ubfd1 Ubiquitin domain-containing protein UBFD1 isoform X1, Danio rerio

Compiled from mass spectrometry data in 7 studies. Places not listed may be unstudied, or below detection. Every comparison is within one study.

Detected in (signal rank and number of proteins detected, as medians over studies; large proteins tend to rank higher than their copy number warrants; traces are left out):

- liver: #1700 of 5200 (1 study)
- embryo: #2000 of 5700 (2 studies, 1800 to 2200)
- PAC2 cells: #2200 of 6400 (1 study)
- larva: #3100 of 6000 (1 study)
- sperm: #2800 of 4700 (1 study)
- larval trunk: #3500 of 6800 (1 study)